# Cer 18:1;O2/17:0

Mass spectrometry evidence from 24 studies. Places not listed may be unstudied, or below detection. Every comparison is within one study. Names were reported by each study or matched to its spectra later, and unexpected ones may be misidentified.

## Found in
* liver (Mus musculus)	2 studies
* lung (Mus musculus)	2 studies
* head (Drosophila melanogaster)	1 study
* whole body (Haemonchus contortus)	1 study
* HEK293 cells (Homo sapiens)	1 study
* blood plasma (Homo sapiens)	1 study
* Jurkat cells (Homo sapiens)	1 study
* activated T cell blasts (Homo sapiens)	1 study
* feces (Homo sapiens)	1 study
* bone (Homo sapiens)	1 study
* MIA PaCa-2 cells (Homo sapiens)	1 study
* brain (Mesocricetus auratus)	1 study
* adrenal gland (Mus musculus)	1 study
* feces (Mus musculus)	1 study
* kidney (Mus musculus)	1 study
* small intestine (Mus musculus)	1 study
* cecum (Mus musculus)	1 study
* cecum (Mus musculus with Bacteroides thetaiotaomicron)	1 study
* ear skin (Mus musculus)	1 study
* lung (Mus musculus with Mycobacterium tuberculosis)	1 study
* inguinal adipose tissue (Mus musculus)	1 study
* perigonadal adipose tissue (Mus musculus)	1 study
* liver tumor (Mus musculus)	1 study
* mPDAC1 cells (Mus musculus)	1 study
* pancreatic cancer cells (Mus musculus)	1 study
* cerebral cortex (Mus musculus)	1 study
* CD4+ T cells (Mus musculus)	1 study
* bone marrow-derived macrophages (Mus musculus)	1 study
* feces (microbial community with Homo sapiens)	1 study

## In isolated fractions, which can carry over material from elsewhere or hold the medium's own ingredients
* heart, mitochondria (Mus musculus)	1 study
* skeletal muscle, mitochondria (Mus musculus)	1 study
* kidney cortex, mitochondria (Rattus norvegicus)	1 study

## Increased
* bone marrow-derived macrophages from mice | hippuric acid pre-treatment vs none, both stimulated with LPS plus IFNγ | 1.8-fold (n=4)
* ear skin of mice at 10 weeks of age | Spade vs wild type at 10 weeks | 1.8-fold (n=3)

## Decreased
* bone marrow-derived macrophages from mice | LPS plus IFNγ vs untreated | 2.4-fold (n=4)
* in vitro differentiated CD4+ T cells from wild-type C57BL/6 mice | Th17 conditions vs no added cytokines, wild type | 2.1-fold (n=3)
* feces of infants and young children | age 2 months vs birth | 7.3-fold (n=40)
* feces of infants and young children | age 6 months vs birth | 8.4-fold (n=40)
* feces of infants and young children | age 24 months vs birth | 4-fold (n=40)
* KrasG12D; Trp53-null mouse pancreatic ductal adenocarcinoma cells (mPDAC1) cultured in RPMI-1640 | lipid-depleted vs lipid-replete serum, in RPMI | 2.4-fold (n=3)
* KrasG12D; Trp53-null mouse pancreatic ductal adenocarcinoma cells (mPDAC1) cultured in TIFM | lipid-depleted vs lipid-replete serum, in TIFM | 1.7-fold (n=3)
* KrasG12D; Trp53-null mouse pancreatic ductal adenocarcinoma cells (mPDAC1) cultured in TIFM supplemented with 1.149 mM arginine | lipid-depleted vs lipid-replete serum, in TIFM + arginine | 1.8-fold (n=3)